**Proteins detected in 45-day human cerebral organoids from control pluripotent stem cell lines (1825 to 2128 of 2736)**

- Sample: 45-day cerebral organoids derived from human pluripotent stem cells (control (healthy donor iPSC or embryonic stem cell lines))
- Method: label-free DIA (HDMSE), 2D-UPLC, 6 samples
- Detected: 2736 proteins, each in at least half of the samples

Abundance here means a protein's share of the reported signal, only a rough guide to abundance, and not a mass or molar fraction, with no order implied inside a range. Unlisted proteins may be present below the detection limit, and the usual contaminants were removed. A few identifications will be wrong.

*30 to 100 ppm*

| Gene | Protein name |
| --- | --- |
| A0A096LPI6 | Uncharacterized protein |
| ABHD11 | sn-1-specific diacylglycerol lipase ABHD11 |
| ABHD12 | Lysophosphatidylserine lipase ABHD12 |
| ACO1 | Cytoplasmic aconitate hydratase |
| AGPS | Alkyldihydroxyacetonephosphate synthase, peroxisomal |
| AKR1C1/AKR1C2 | Aldo-keto reductase family 1 member C1 |
| ANP32CP | Putative uncharacterized protein ANP32CP |
| ARFIP1 | Arfaptin-1 |
| ARL2 | ADP-ribosylation factor-like protein 2 |
| ARMC1 | Armadillo repeat-containing protein 1 |
| ARMC8 | Armadillo repeat-containing protein 8 |
| ARPC4 | Actin-related protein 2/3 complex subunit 4 |
| ASXL1 | Polycomb group protein ASXL1 |
| ATL2 | Atlastin-2 |
| ATOH1 | Transcription factor ATOH1 |
| ATP2A2 | Sarcoplasmic/endoplasmic reticulum calcium ATPase 2 |
| ATP6V0A2 | V-type proton ATPase 116 kDa subunit a 2 |
| ATR | Serine/threonine-protein kinase ATR |
| BCKDHA | 2-oxoisovalerate dehydrogenase subunit alpha, mitochondrial |
| BIN1 | Myc box-dependent-interacting protein 1 |
| BIRC6 | Dual E2 ubiquitin-conjugating enzyme/E3 ubiquitin-protein ligase BIRC6 |
| BRCA1 | Breast cancer type 1 susceptibility protein |
| BRD8 | Bromodomain-containing protein 8 |
| BSN | Protein bassoon |
| C11orf98 | Uncharacterized protein C11orf98 |
| C12orf60 | Uncharacterized protein C12orf60 |
| CALB2 | Calretinin |
| CALCOCO2 | Calcium-binding and coiled-coil domain-containing protein 2 |
| CAMK2D | Calcium/calmodulin-dependent protein kinase type II subunit delta |
| CCDC150 | Coiled-coil domain-containing protein 150 |
| CCDC70 | Coiled-coil domain-containing protein 70 |
| CCDC88B | Coiled-coil domain-containing protein 88B |
| CD2BP2 | CD2 antigen cytoplasmic tail-binding protein 2 |
| CEMIP | Cell migration-inducing and hyaluronan-binding protein |
| CEP128 | Centrosomal protein of 128 kDa |
| CEP192 | Centrosomal protein of 192 kDa |
| CHERP | Calcium homeostasis endoplasmic reticulum protein |
| CHTOP | Chromatin target of PRMT1 protein |
| CLINT1 | Clathrin interactor 1 |
| CNPY4 | Protein canopy homolog 4 |
| COL11A2 | Collagen alpha-2(XI) chain |
| COL5A1 | Collagen alpha-1(V) chain |
| COQ5 | 2-methoxy-6-polyprenyl-1,4-benzoquinol methylase, mitochondrial |
| CRYZ | Quinone oxidoreductase |
| CSNK1D/CSNK1E | Casein kinase I isoform delta |
| CSPP1 | Centrosome and spindle pole-associated protein 1 |
| CSTF1 | Cleavage stimulation factor subunit 1 |
| CSTF2 | Cleavage stimulation factor subunit 2 |
| CTBP2 | C-terminal-binding protein 2 |
| CTNNBL1 | Beta-catenin-like protein 1 |
| CUL4A | Cullin-4A |
| CYRIA | CYFIP-related Rac1 interactor A |
| CYRIB | CYFIP-related Rac1 interactor B |
| DCLK2 | Serine/threonine-protein kinase DCLK2 |
| DCPS | m7GpppX diphosphatase |
| DDX19A/DDX19B | ATP-dependent RNA helicase DDX19A |
| DENND4C | DENN domain-containing protein 4C |
| DFFA | DNA fragmentation factor subunit alpha |
| DOCK1 | Dedicator of cytokinesis protein 1 |
| DPP3 | Dipeptidyl peptidase 3 |
| DYNC1LI2 | Cytoplasmic dynein 1 light intermediate chain 2 |
| EBNA1BP2 | Probable rRNA-processing protein EBP2 |
| EDC4 | Enhancer of mRNA-decapping protein 4 |
| EHD3 | EH domain-containing protein 3 |
| EIF5A2 | Eukaryotic translation initiation factor 5A-2 |
| ENOPH1 | Enolase-phosphatase E1 |
| EPB41L2 | Band 4.1-like protein 2 |
| EPRS1 | Bifunctional glutamate/proline--tRNA ligase |
| EZH2 | Histone-lysine N-methyltransferase EZH2 |
| FAM114A2 | Protein FAM114A2 |
| FCHSD2 | F-BAR and double SH3 domains protein 2 |
| FHL1 | Four and a half LIM domains protein 1 |
| FYCO1 | FYVE and coiled-coil domain-containing protein 1 |
| GATM | Glycine amidinotransferase, mitochondrial |
| GDPD1 | Lysophospholipase D GDPD1 |
| GNA13 | Guanine nucleotide-binding protein subunit alpha-13 |
| GNAT3 | Guanine nucleotide-binding protein G(t) subunit alpha-3 |
| GOLPH3 | Golgi phosphoprotein 3 |
| GPC2 | Glypican-2 |
| GRIPAP1 | GRIP1-associated protein 1 |
| H3BN98 | 40S ribosomal protein S15a |
| HDGFL2 | Hepatoma-derived growth factor-related protein 2 |
| HDLBP | Vigilin |
| HEXA | Beta-hexosaminidase subunit alpha |
| HMGB3 | High mobility group protein B3 |
| HOOK3 | Protein Hook homolog 3 |
| HPGD | 15-hydroxyprostaglandin dehydrogenase [NAD(+)] |
| HSP90AB4P | Putative heat shock protein HSP 90-beta 4 |
| HSPA1L | Heat shock 70 kDa protein 1-like |
| IDI1 | Isopentenyl-diphosphate Delta-isomerase 1 |
| IK | Protein Red |
| KIAA1671 | Uncharacterized protein KIAA1671 |
| KIDINS220 | Kinase D-interacting substrate of 220 kDa |
| KIF1A | Kinesin-like protein KIF1A |
| KMT2A | Histone-lysine N-methyltransferase 2A |
| KRT7 | Keratin, type II cytoskeletal 7 |
| LAMC1 | Laminin subunit gamma-1 |
| LHPP | Phospholysine phosphohistidine inorganic pyrophosphate phosphatase |
| LUC7L | Putative RNA-binding protein Luc7-like 1 |
| MAN2A2 | Alpha-mannosidase 2x |
| MAP1LC3A | Microtubule-associated protein 1 light chain 3 alpha |
| MAP3K14 | Mitogen-activated protein kinase kinase kinase 14 |
| MAP7D1 | MAP7 domain-containing protein 1 |
| MBD3 | Methyl-CpG-binding domain protein 3 |
| MBLAC2 | Acyl-coenzyme A thioesterase MBLAC2 |
| MECP2 | Methyl-CpG-binding protein 2 |
| MEX3A | RNA-binding protein MEX3A |
| MFGE8 | Lactadherin |
| MGAM | Maltase-glucoamylase |
| MIA3 | Transport and Golgi organization protein 1 homolog |
| MINPP1 | Multiple inositol polyphosphate phosphatase 1 |
| MME | Neprilysin |
| MPI | Mannose-6-phosphate isomerase |
| MRE11 | Double-strand break repair protein MRE11 |
| MRTO4 | mRNA turnover protein 4 homolog |
| MTX2 | Metaxin-2 |
| MUC13 | Mucin-13 |
| MUCL3 | DPCR1 |
| MYO5A | Unconventional myosin-Va |
| N4BP1 | NEDD4-binding protein 1 |
| NAE1 | NEDD8-activating enzyme E1 regulatory subunit |
| NCBP3 | Nuclear cap-binding protein subunit 3 |
| NCK1/NCK2 | SH2/SH3 adapter protein NCK1 |
| NDUFA8 | NADH dehydrogenase [ubiquinone] 1 alpha subcomplex subunit 8 |
| NECTIN2 | Nectin-2 |
| NELFB | Negative elongation factor B |
| NIPSNAP3A | Protein NipSnap homolog 3A |
| NIT2 | Omega-amidase NIT2 |
| NOVA2 | RNA-binding protein Nova-2 |
| NR2F1/NR2F2 | COUP transcription factor 1 |
| NSUN2 | RNA cytosine C(5)-methyltransferase NSUN2 |
| NTPCR | Cancer-related nucleoside-triphosphatase |
| NUP54 | Nucleoporin p54 |
| OS9 | Protein OS-9 |
| P3H4 | Endoplasmic reticulum protein SC65 |
| PAK1 | Serine/threonine-protein kinase PAK 1 |
| PALS2 | Protein PALS2 |
| PBX2 | Pre-B-cell leukemia transcription factor 2 |
| PDAP1 | 28 kDa heat- and acid-stable phosphoprotein |
| PDXDC1/PDXDC2P | Pyridoxal-dependent decarboxylase domain-containing protein 1 |
| PEAK1 | Inactive tyrosine-protein kinase PEAK1 |
| PFAS | Phosphoribosylformylglycinamidine synthase |
| PI4KA | Phosphatidylinositol 4-kinase alpha |
| PKHD1L1 | Fibrocystin-L |
| PKP4 | Plakophilin-4 |
| PLEKHA5 | Pleckstrin homology domain-containing family A member 5 |
| PLS3 | Plastin-3 |
| POTEF | POTE ankyrin domain family member F |
| PPP2R5E | Serine/threonine-protein phosphatase 2A 56 kDa regulatory subunit epsilon isoform |
| PPP3CA/PPP3CC | Protein phosphatase 3 catalytic subunit alpha |
| PRMT5 | Protein arginine N-methyltransferase 5 |
| PTK2 | Focal adhesion kinase 1 |
| PTMS | Parathymosin |
| PTPN11 | Tyrosine-protein phosphatase non-receptor type 11 |
| PTPN13 | Tyrosine-protein phosphatase non-receptor type 13 |
| PTPRM | Receptor-type tyrosine-protein phosphatase mu |
| PYCR1 | Pyrroline-5-carboxylate reductase 1, mitochondrial |
| PYGM | Glycogen phosphorylase, muscle form |
| PYM1 | Partner of Y14 and mago |
| RBM12B | RNA-binding protein 12B |
| RPL13A | Large ribosomal subunit protein uL13 |
| RPLP2 | Large ribosomal subunit protein P2 |
| RPRD2 | Regulation of nuclear pre-mRNA domain-containing protein 2 |
| RPS23 | Small ribosomal subunit protein uS12 |
| RPS4Y1 | Small ribosomal subunit protein eS4, Y isoform 1 |
| RPS6KA2/RPS6KA1 | Ribosomal protein S6 kinase alpha-2 |
| RPS6KA4 | Ribosomal protein S6 kinase alpha-4 |
| RRP1B | Ribosomal RNA processing protein 1 homolog B |
| RSF1 | Remodeling and spacing factor 1 |
| RUFY2 | RUN and FYVE domain-containing protein 2 |
| SAP18 | Histone deacetylase complex subunit SAP18 |
| SARNP | SAP domain-containing ribonucleoprotein |
| SCAF11 | Protein SCAF11 |
| SEPTIN8 | Septin-8 |
| SETX | Probable helicase senataxin |
| SF3B3 | Splicing factor 3B subunit 3 |
| SMARCB1 | SWI/SNF-related matrix-associated actin-dependent regulator of chromatin subfamily B member 1 |
| SMARCD3 | SWI/SNF-related matrix-associated actin-dependent regulator of chromatin subfamily D member 3 |
| SMG1 | Serine/threonine-protein kinase SMG1 |
| SNAP25 | Synaptosomal-associated protein 25 |
| SNTB1 | Beta-1-syntrophin |
| SRCIN1 | SRC kinase signaling inhibitor 1 |
| SRR | Serine racemase |
| STMN2 | Stathmin-2 |
| SWAP70 | Switch-associated protein 70 |
| TAB1 | TGF-beta-activated kinase 1 and MAP3K7-binding protein 1 |
| TAX1BP3 | Tax1-binding protein 3 |
| TEKT3 | Tektin-3 |
| THUMPD1 | THUMP domain-containing protein 1 |
| TNC | Tenascin |
| TNRC18 | Trinucleotide repeat-containing gene 18 protein |
| TOR1AIP1 | Torsin-1A-interacting protein 1 |
| TP53BP1 | TP53-binding protein 1 |
| TRA2A | Transformer-2 protein homolog alpha |
| TRAPPC9 | Trafficking protein particle complex subunit 9 |
| TRIOBP | TRIO and F-actin-binding protein |
| TUBAL3 | Tubulin alpha chain-like 3 |
| TUBG1 | Tubulin gamma-1 chain |
| TXNL4A | Thioredoxin-like protein 4A |
| TXNRD1 | Thioredoxin reductase 1, cytoplasmic |
| UBAP2L | Ubiquitin-associated protein 2-like |
| UBE2K | Ubiquitin-conjugating enzyme E2 K |
| UBE2L3/UBE2L5 | Ubiquitin-conjugating enzyme E2 L3 |
| UBXN4 | UBX domain-containing protein 4 |
| UNC45A | Protein unc-45 homolog A |
| UROD | Uroporphyrinogen decarboxylase |
| VPS13C | Intermembrane lipid transfer protein VPS13C |
| WARS1 | Tryptophan--tRNA ligase, cytoplasmic |
| XPO7 | Exportin-7 |
| YLPM1 | YLP motif-containing protein 1 |
| ZC3H7B | Zinc finger CCCH domain-containing protein 7B |
| ZNF106 | Zinc finger protein 106 |
| ZNF518B | Zinc finger protein 518B |
| ZNF618 | Zinc finger protein 618 |
| ZNF726 | Zinc finger protein 726 |

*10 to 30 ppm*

| Gene | Protein |
| --- | --- |
| ACE | Angiotensin-converting enzyme |
| ADD1 | Alpha-adducin |
| ADGRA3 | Adhesion G protein-coupled receptor A3 |
| ADNP | Activity-dependent neuroprotector homeobox protein |
| ARFGAP2 | ADP-ribosylation factor GTPase-activating protein 2 |
| ARHGEF6 | Rho guanine nucleotide exchange factor 6 |
| ARL6IP4 | ADP-ribosylation factor-like protein 6-interacting protein 4 |
| ASMTL | Probable bifunctional dTTP/UTP pyrophosphatase/methyltransferase protein |
| ASXL2 | Putative Polycomb group protein ASXL2 |
| ATP2A3 | Sarcoplasmic/endoplasmic reticulum calcium ATPase 3 |
| ATP4A | Potassium-transporting ATPase alpha chain 1 |
| BLTP1 | Bridge-like lipid transfer protein family member 1 |
| BPNT2 | Golgi-resident adenosine 3',5'-bisphosphate 3'-phosphatase |
| C1orf167 | Uncharacterized protein C1orf167 |
| CCDC50 | Coiled-coil domain-containing protein 50 |
| CD163L1 | Scavenger receptor cysteine-rich type 1 protein M160 |
| CDK11B/CDK11A | Cyclin-dependent kinase 11B |
| CEP97 | Centrosomal protein of 97 kDa |
| CHD4 | Chromodomain-helicase-DNA-binding protein 4 |
| CTNNA3 | Catenin alpha-3 |
| DKK3 | Dickkopf-related protein 3 |
| DNAH11 | Dynein axonemal heavy chain 11 |
| DOCK4 | Dedicator of cytokinesis protein 4 |
| DTD1 | D-aminoacyl-tRNA deacylase 1 |
| ELAVL2 | ELAV-like protein 2 |
| EXOC7 | Exocyst complex component 7 |
| F8 | Coagulation factor VIII |
| FARP2 | FERM, ARHGEF and pleckstrin domain-containing protein 2 |
| GNG2 | Guanine nucleotide-binding protein G(I)/G(S)/G(O) subunit gamma-2 |
| GTF2B | Transcription initiation factor IIB |
| HSP90AA2P | Heat shock protein HSP 90-alpha A2 |
| IGLON5 | IgLON family member 5 |
| KANK3 | KN motif and ankyrin repeat domain-containing protein 3 |
| KIF20B | Kinesin-like protein KIF20B |
| L1TD1 | LINE-1 type transposase domain-containing protein 1 |
| LIN28A | Protein lin-28 homolog A |
| MAP6 | Microtubule-associated protein 6 |
| MAPK6 | Mitogen-activated protein kinase 6 |
| MKI67 | Proliferation marker protein Ki-67 |
| MLEC | Malectin |
| MPDZ | Multiple PDZ domain protein |
| MTCH2 | Mitochondrial carrier homolog 2 |
| MTMR6 | Phosphatidylinositol-3,5-bisphosphate 3-phosphatase MTMR6 |
| MTOR | Serine/threonine-protein kinase mTOR |
| MYH1 | Myosin-1 |
| NME2P1 | Putative nucleoside diphosphate kinase |
| NOL8 | Nucleolar protein 8 |
| NPM1 | Nucleophosmin |
| NSD3 | Histone-lysine N-methyltransferase NSD3 |
| PAF1 | RNA polymerase II-associated factor 1 homolog |
| PALS1 | Protein PALS1 |
| PAPSS1 | Bifunctional 3'-phosphoadenosine 5'-phosphosulfate synthase 1 |
| PBXIP1 | Pre-B-cell leukemia transcription factor-interacting protein 1 |
| PDE5A | cGMP-specific 3',5'-cyclic phosphodiesterase |
| PPP6R1 | Serine/threonine-protein phosphatase 6 regulatory subunit 1 |
| PRPF31 | U4/U6 small nuclear ribonucleoprotein Prp31 |
| PRRC2C | Protein PRRC2C |
| PSMB7 | Proteasome subunit beta type-7 |
| PSME3IP1 | PSME3-interacting protein |
| PTK7 | Inactive tyrosine-protein kinase 7 |
| PTPRQ | Phosphatidylinositol phosphatase PTPRQ |
| RAB5A | Ras-related protein Rab-5A |
| RAP2C | Ras-related protein Rap-2c |
| RBM6 | RNA-binding protein 6 |
| RBP2 | Retinol-binding protein 2 |
| RNF213 | E3 ubiquitin-protein ligase RNF213 |
| RP2 | Protein XRP2 |
| RPL36AL | Ribosomal protein eL42-like |
| RPS21 | Small ribosomal subunit protein eS21 |
| RSL1D1 | Ribosomal L1 domain-containing protein 1 |
| SARS2 | Serine--tRNA ligase, mitochondrial |
| SLC25A4/SLC25A31 | ADP/ATP translocase 1 |
| SMAP1 | Stromal membrane-associated protein 1 |
| SNRPD1 | Small nuclear ribonucleoprotein Sm D1 |
| SNX5 | Sorting nexin-5 |
| STAU1 | Double-stranded RNA-binding protein Staufen homolog 1 |
| TAF2 | Transcription initiation factor TFIID subunit 2 |
| TGFBI | Transforming growth factor-beta-induced protein ig-h3 |
| TNFRSF10B | Tumor necrosis factor receptor superfamily member 10B |
| TPM2 | Tropomyosin beta chain |
| TST | Thiosulfate sulfurtransferase |
| TUBB1 | Tubulin beta-1 chain |
| URB2 | Unhealthy ribosome biogenesis protein 2 homolog |
| USP10 | Ubiquitin carboxyl-terminal hydrolase 10 |
| USP40 | Ubiquitin carboxyl-terminal hydrolase 40 |
| VARS1 | Valine--tRNA ligase |
| VPS13B | Intermembrane lipid transfer protein VPS13B |
| YAP1 | Transcriptional coactivator YAP1 |
| ZIM2 | Zinc finger imprinted 2 |